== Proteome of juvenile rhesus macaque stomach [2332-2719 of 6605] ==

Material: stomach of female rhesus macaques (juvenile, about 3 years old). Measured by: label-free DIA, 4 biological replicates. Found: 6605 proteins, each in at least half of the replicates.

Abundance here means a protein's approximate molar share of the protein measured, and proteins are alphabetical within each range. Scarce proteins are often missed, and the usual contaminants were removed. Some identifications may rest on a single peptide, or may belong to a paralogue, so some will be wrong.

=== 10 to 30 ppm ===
id	name
A0A1D5Q209	
A0A1D5Q2M3	
A0A1D5Q460	
A0A1D5Q4D0	
A0A1D5Q5K9	
A0A1D5Q5U2	
A0A1D5Q845	
A0A1D5Q851	
A0A1D5Q8U3	
A0A1D5Q8Z6	
A0A1D5QA12	
A0A1D5QAI4	
A0A1D5QCP1	
A0A1D5QF89	
A0A1D5QFQ1	
A0A1D5QG92	
A0A1D5QGA4	
A0A1D5QGH4	Protein scribble homolog
A0A1D5QGW4	
A0A1D5QKA9	
A0A1D5QKD9	
A0A1D5QKE5	
A0A1D5QLD7	
A0A1D5QLS5	
A0A1D5QNG0	
A0A1D5QWD2	
A0A1D5QYW4	
A0A1D5R0S2	
A0A1D5R1V4	
A0A1D5R1Z9	
A0A1D5R289	
A0A1D5R6V8	
A0A1D5R6X7	
A0A1D5R7H0	
A0A1D5R907	
A0A1D5RB37	
A0A1D5RCH0	
A0A1D5RD87	
A0A1D5RGR6	
A0A1D5RIY4	
A0A1D5RJA5	
A0A1D5RJM9	
A0A1D5RKZ4	
ABCD3	ATP-binding cassette sub-family D member 3
ABHD10	Palmitoyl-protein thioesterase ABHD10, mitochondrial
ABO	ABO, alpha 1-3-N-acetylgalactosaminyltransferase and alpha 1-3-galactosyltransferase
ACAA1	Acetyl-CoA acyltransferase 1
ACAD11	Acyl-CoA dehydrogenase family member 11
ACOX1	Acyl-coenzyme A oxidase
ACP2	Lysosomal acid phosphatase
ACP5	Tartrate-resistant acid phosphatase type 5
ADAR	Double-stranded RNA-specific adenosine deaminase
ADIPOQ	Adiponectin, C1Q and collagen domain containing
AHCYL2	Adenosylhomocysteinase like 2
ALDH16A1	Aldehyde dehydrogenase family 16 member A1
ALDH3B1	Aldehyde dehydrogenase
ALG3	Dol-P-Man:Man(5)GlcNAc(2)-PP-Dol alpha-1,3-mannosyltransferase
AMPD2	AMP deaminase
ANKFY1	Rabankyrin-5
ARHGEF2	Rho guanine nucleotide exchange factor 2
ARL2	ADP-ribosylation factor-like protein 2
ARL6IP1	ARL6 interacting reticulophagy regulator 1
ARL8B	ADP-ribosylation factor-like protein 8B
ATG3	Ubiquitin-like-conjugating enzyme ATG3
ATP6V0A1	V-type proton ATPase subunit a
ATP6V1C1	V-type proton ATPase subunit C
ATP6V1H	V-type proton ATPase subunit H
BAIAP2L1	BAR/IMD domain-containing adapter protein 2-like 1
BCLAF1	BCL2 associated transcription factor 1
BET1L	BET1-like protein
BIN1	Bridging integrator 1
BOLA1	BolA-like protein 1
BPHL	Biphenyl hydrolase like
BTF3	Transcription factor BTF3
BTF3L4	Transcription factor BTF3
C14orf147	Serine palmitoyltransferase small subunit A
C1H1orf198	Chromosome 1 C1orf198 homolog
C20orf43	Replication termination factor 2
CACNA2D1	Voltage-dependent calcium channel subunit alpha-2/delta-1
CAPN13	Calpain-13
CAPN5	Calpain-5
CARD6	Caspase recruitment domain family member 6
CBR4	3-oxoacyl-[acyl-carrier-protein] reductase
CCDC25	Coiled-coil domain-containing protein 25
CCDC90B	Coiled-coil domain-containing protein 90B, mitochondrial
CD14	Monocyte differentiation antigen CD14
CDC5L	Cell division cycle 5-like protein
CFD	Complement factor D
CHD4	Chromodomain-helicase-DNA-binding protein 4
CHPT1	Cholinephosphotransferase 1
CHRNE	Acetylcholine receptor subunit epsilon
CLASP1	Cytoplasmic linker associated protein 1
CLCA2	Calcium-activated chloride channel regulator 1
CLPTM1L	Lipid scramblase CLPTM1L
COBLL1	Cordon-bleu WH2 repeat protein like 1
COG5	Conserved oligomeric Golgi complex subunit 5
COPS8	COP9 signalosome complex subunit 8
COQ8A	Atypical kinase COQ8A, mitochondrial
COX16	Cytochrome c oxidase assembly protein COX16 homolog, mitochondrial
CPB1	Carboxypeptidase B
CRELD1	protein disulfide-isomerase
CRYZ	Quinone oxidoreductase
CTBP2	C-terminal-binding protein 2
CTPS2	CTP synthase
CYBA	Cytochrome b-245 light chain
DAG1	Dystroglycan 1
DARS2	Aspartate--tRNA ligase, mitochondrial
DCTN4	Dynactin subunit 4
DDX19A	RNA helicase
DLG1	Disks large homolog 1
DNAJB4	DnaJ heat shock protein family (Hsp40) member B4
DNAJC10	DnaJ homolog subfamily C member 10
DNAJC9	DnaJ homolog subfamily C member 9
DRG1	Developmentally-regulated GTP-binding protein 1
DTNBP1	Dysbindin isoform a
DYNC1LI2	Dynein light intermediate chain
EEF1E1	Eukaryotic translation elongation factor 1 epsilon-1
EFL1	Elongation factor like GTPase 1
EGK_00434	Sodium/hydrogen exchanger
EGK_01643	Bifunctional glutamate/proline--tRNA ligase
EGK_01715	Specifically androgen-regulated gene protein
EGK_01855	Niban 1/2/3 domain-containing protein
EGK_02109	Nidogen-1
EGK_02313	Double-stranded RNA-binding protein Staufen homolog 1
EGK_02507	Parotid secretory protein
EGK_02521	GDP-fucose protein O-fucosyltransferase 1
EGK_02840	Ig-like domain-containing protein
EGK_02846	Ig-like domain-containing protein
EGK_02851	Ig-like domain-containing protein
EGK_03077	E3 ubiquitin-protein ligase RBX1
EGK_04452	Polypeptide N-acetylgalactosaminyltransferase
EGK_04544	Peptidyl-prolyl cis-trans isomerase
EGK_05339	Polyribonucleotide nucleotidyltransferase 1, mitochondrial
EGK_05886	7-dehydrocholesterol reductase
EGK_06282	Nucleoporin Nup160
EGK_06335	Very-long-chain 3-oxoacyl-CoA reductase
EGK_06873	Adrenal ferredoxin
EGK_07189	Protein transport protein sec16
EGK_07278	K Homology domain-containing protein
EGK_08216	Zinc phosphodiesterase ELAC protein 2
EGK_09898	BOS complex subunit NCLN
EGK_09942	Perilipin-4
EGK_10482	Glyceraldehyde-3-phosphate dehydrogenase, testis-specific
EGK_11038	Leukocyte receptor cluster member 4
EGK_11560	Protein kinase C delta type
EGK_12329	Tryptase alpha-1
EGK_12346	Intraflagellar transport protein 140 homolog
EGK_12465	Periplakin
EGK_13603	sn-1-specific diacylglycerol lipase ABHD11
EGK_14006	Armadillo repeat-containing protein 10
EGK_16711	Aminopeptidase
EGK_19734	Small ribosomal subunit protein bS16m
EGK_19943	Uncharacterized protein
EGK_20226	CD99 antigen
EGK_21454	Immunoglobulin V-set domain-containing protein
EGK_21540	Peptidase M60 domain-containing protein
EIF2B2	Translation initiation factor eIF2B subunit beta
EIF2B3	Translation initiation factor eIF2B subunit gamma
ELOC	Elongin-C
ELP5	Elongator complex protein 5
EML3	Echinoderm microtubule-associated protein-like 3
EPX	Eosinophil peroxidase
ERCC2	General transcription and DNA repair factor IIH helicase subunit XPD
ERICH4	2-oxoisovalerate dehydrogenase subunit alpha
ERLEC1	Endoplasmic reticulum lectin
ERMP1	Endoplasmic reticulum metallopeptidase 1
F2	Prothrombin
F6PU89	
F6Q574	
F6RW81	
F6T624	
F6W1Y8	
F6W6B2	Ig-like domain-containing protein
F6WM46	
F6WYP5	
F6ZDE9	
F7B8P8	
F7BID8	
F7CYX8	
F7D9J7	
F7DE36	
F7DTM2	
F7EEB8	
F7F1U1	
F7FQN1	
F7G5G8	
F7G828	
F7GVF3	
F7GXY5	
F7H239	
F7H2Z6	
F7H7B1	
F7HC82	
F7HIJ0	
F7HKB4	
F7HMG3	
FAM82A2	Regulator of microtubule dynamics protein 3
FBXO6	F-box protein 6
FECH	Ferrochelatase
FKBP7	peptidylprolyl isomerase
FKBP9	peptidylprolyl isomerase
FLAD1	FAD synthase
FNBP1	Formin binding protein 1
G7MGH8	
G7MVQ3	
G7N8I5	
GAPVD1	GTPase-activating protein and VPS9 domain-containing protein 1
GATM	Glycine amidinotransferase
GBF1	Golgi-specific brefeldin A-resistance guanine nucleotide exchange factor 1
GBP1	Interferon-induced guanylate-binding protein 1
GBP6	Guanylate binding protein family member 6
GLYR1	Cytokine-like nuclear factor N-PAC
GMFB	Glia maturation factor
GNG5	Guanine nucleotide-binding protein subunit gamma
GNPNAT1	Glucosamine 6-phosphate N-acetyltransferase
GOSR1	Golgi SNAP receptor complex member 1
GPHN	Gephyrin
GPS1	COP9 signalosome complex subunit 1
GRK2	G protein-coupled receptor kinase
GRPEL1	GrpE protein homolog
GTF2F2	General transcription factor IIF subunit 2
GUCY1A1	Guanylate cyclase soluble subunit alpha-1
H2AC20	Histone H2A
H9FRU4	
HAAO	3-hydroxyanthranilate 3,4-dioxygenase
HDGFL3	HDGF like 3
HEBP2	Heme-binding protein 2
HEXA	Beta-hexosaminidase
HIP1R	Huntingtin-interacting protein 1-related protein
HPGD	15-hydroxyprostaglandin dehydrogenase [NAD(+)]
HRAS	small monomeric GTPase
HS1BP3	HCLS1-binding protein 3
HSP90AA1	Heat shock protein HSP 90-alpha isoform 2
HUWE1	E3 ubiquitin-protein ligase HUWE1
IAH1	Isoamyl acetate-hydrolyzing esterase 1 homolog
IDH3B	Isocitrate dehydrogenase [NAD] subunit, mitochondrial
IMPA2	Inositol-1-monophosphatase
IRF2BP2	Interferon regulatory factor 2 binding protein 2
ITGA9	Integrin alpha-9
ITGAL	Integrin alpha-L
ITPA	Inosine triphosphate pyrophosphatase
JAGN1	Protein jagunal homolog 1
LAMA2	Laminin subunit alpha-2
LNPEP	Leucyl-cystinyl aminopeptidase
LOC106998757	Mof4 family associated protein 1
LOC706634	glutathione transferase
LOC714226	Uncharacterized protein
LOC716161	Thymidine phosphorylase
LOC716188	Nipsnap homolog 3B
LOC717595	Metaxin-1
LOC722431	Peptidase S1 domain-containing protein
LRRN4CL	LRRN4 C-terminal like
LSS	Terpene cyclase/mutase family member
LUC7L	LUC7 like
LYN	Tyrosine-protein kinase
Mamu-DQA1	MHC class II protein
Mamu-DRB1	MHC class II antigen
MAN1A1	alpha-1,2-Mannosidase
MAP1S	Microtubule-associated protein 1S
MAVS	Mitochondrial antiviral-signaling protein
MCM2	DNA replication licensing factor MCM2
MCM5	DNA replication licensing factor MCM5
MIA3	Transport and Golgi organization protein 1 homolog
MRC1	Macrophage mannose receptor 1
MRI1	Methylthioribose-1-phosphate isomerase
MRPL13	Large ribosomal subunit protein uL13m
MRPL15	Large ribosomal subunit protein uL15m
MRPL18	Large ribosomal subunit protein uL18m
MRPL23	Large ribosomal subunit protein uL23m
MRPL38	Large ribosomal subunit protein mL38
MRPL40	Large ribosomal subunit protein mL40
MRPL50	Large ribosomal subunit protein mL50
MRPL9	Large ribosomal subunit protein bL9m
MRPS17	Small ribosomal subunit protein uS17m
MRPS23	Small ribosomal subunit protein mS23
MTDH	Metadherin
MTX2	Metaxin-2
MYCBP	MYC binding protein
MYG1	MYG1 exonuclease
MYO6	Unconventional myosin-VI
NCEH1	Neutral cholesterol ester hydrolase 1
NCF2	Neutrophil cytosol factor 2
NCK1	Cytoplasmic protein
ND1	NADH-ubiquinone oxidoreductase chain 1
NDUFV3	NADH:ubiquinone oxidoreductase subunit V3
NEK9	Serine/threonine-protein kinase Nek9
NPLOC4	Nuclear protein localization protein 4 homolog
NRAS	small monomeric GTPase
NUBP1	Cytosolic Fe-S cluster assembly factor NUBP1
NUDT2	Bis(5'-nucleosyl)-tetraphosphatase [asymmetrical]
NUP50	Nuclear pore complex protein Nup50
OAS1	2'-5' oligoadenylate synthase
OAS2	2'-5' oligoadenylate synthase
OCLN	Occludin
OPA1	Dynamin-like GTPase OPA1, mitochondrial
OSGEP	N(6)-L-threonylcarbamoyladenine synthase
P82317	Neutrophil defensin 2
PBDC1	Polysaccharide biosynthesis domain containing 1
PBLD	Phenazine biosynthesis-like domain-containing protein
PCNP	PEST proteolytic signal-containing nuclear protein
PEA15	Astrocytic phosphoprotein PEA-15
PFDN5	Prefoldin subunit 5
PICALM	Phosphatidylinositol-binding clathrin assembly protein
PITHD1	PITH domain-containing protein 1
PLEKHF1	Pleckstrin homology domain-containing family F member 1
PLGRKT	Plasminogen receptor with a C-terminal lysine
PLOD3	procollagen-lysine 5-dioxygenase
PLPP3	Phospholipid phosphatase 3
PMPCA	Mitochondrial-processing peptidase subunit alpha
PNN	Pinin
PPM1A	Protein phosphatase 1A
PPP1R12C	Protein phosphatase 1 regulatory subunit 12C
PPP2R2A	Serine/threonine-protein phosphatase 2A 55 kDa regulatory subunit B
PSMB3	Proteasome subunit beta
PSMB5	Proteasome subunit beta
PTER	N-acetyltaurine hydrolase
PTPN23	Tyrosine-protein phosphatase non-receptor type 23
PTPRCAP	Protein tyrosine phosphatase receptor type C associated protein
PYCARD	Apoptosis-associated speck-like protein containing a CARD
RAB3GAP2	RAB3 GTPase activating non-catalytic protein subunit 2
RASA1	Ras GTPase-activating protein 1
RBBP7	Histone-binding protein RBBP7 isoform 2
RBM10	RNA binding motif protein 10
RBM25	RNA-binding protein 25
RBM45	RNA-binding protein 45
RCN2	Reticulocalbin-3
RECQL	ATP-dependent DNA helicase
RETSAT	All-trans-retinol 13,14-reductase
RHOT2	Mitochondrial Rho GTPase
RIC8A	Synembryn
RIOX2	Bifunctional lysine-specific demethylase and histidyl-hydroxylase
RMDN1	Regulator of microtubule dynamics protein 1
RMND5A	RING-type E3 ubiquitin transferase
ROCK2	Rho-associated protein kinase
RP2	Protein XRP2
RPA2	Replication protein A 32 kDa subunit
RRAGC	Ras-related GTP-binding protein
S100A8	Protein S100
SCG2	Secretogranin-2
SCRN1	Secernin-1 isoform a
SEC14L2	SEC14 like lipid binding 2
SEPTIN11	Septin
SERPIND1	Heparin cofactor 2
SF3B4	Splicing factor 3B subunit 4
SGPL1	Sphingosine-1-phosphate lyase 1
SGSM3	Small G protein signaling modulator 3
SGTA	Small glutamine-rich tetratricopeptide repeat-containing protein alpha
SLC27A2	long-chain-fatty-acid--CoA ligase
SLC4A2	Anion exchange protein
SLFN5	Schlafen family member 5
SMARCC2	SWI/SNF related, matrix associated, actin dependent regulator of chromatin subfamily c member 2
SMPX	Small muscular protein
SNRPB2	Small nuclear ribonucleoprotein polypeptide B2
SNW1	SNW domain-containing protein 1
SNX27	Sorting nexin-27
SPTLC1	Serine palmitoyltransferase 1
SPTLC2	serine C-palmitoyltransferase
SRP19	Signal recognition particle 19 kDa protein
SRP68	Signal recognition particle subunit SRP68
SRSF11	Serine and arginine rich splicing factor 11
STX4	Syntaxin-4
SUN2	SUN domain-containing protein 2 isoform b
SWAP70	Switch-associated protein 70
SYN2	Synapsin II
SYTL1	Synaptotagmin-like protein 1
TBC1D13	TBC1 domain family member 13
TBCD	Tubulin-specific chaperone D
TEP1	Telomerase protein component 1
TIMM10	Mitochondrial import inner membrane translocase subunit
TMEM155	Transmembrane protein 155
TP53RK	non-specific serine/threonine protein kinase
TRNT1	CCA tRNA nucleotidyltransferase 1, mitochondrial
TSC22D1	TSC22 domain family protein 1
TTBK2	Tau tubulin kinase 2
TWF2	Twinfilin actin binding protein 2
UBA3	NEDD8-activating enzyme E1 catalytic subunit
UBE2G1	Ubiquitin-conjugating enzyme E2 G1
UFD1	Ubiquitin recognition factor in ER associated degradation 1
UGGT2	UDP-glucose ceramide glucosyltransferase-like 1
USP15	Ubiquitin carboxyl-terminal hydrolase
VAMP3	Vesicle associated membrane protein 3
VIPAS39	Spermatogenesis-defective protein 39 homolog
VPS25	Vacuolar protein-sorting-associated protein 25
VPS4A	Beta-2-syntrophin
WLS	Wnt ligand secretion mediator
YIPF3	Protein YIPF3
ZDHHC5	Palmitoyltransferase
ZMPSTE24	CAAX prenyl protease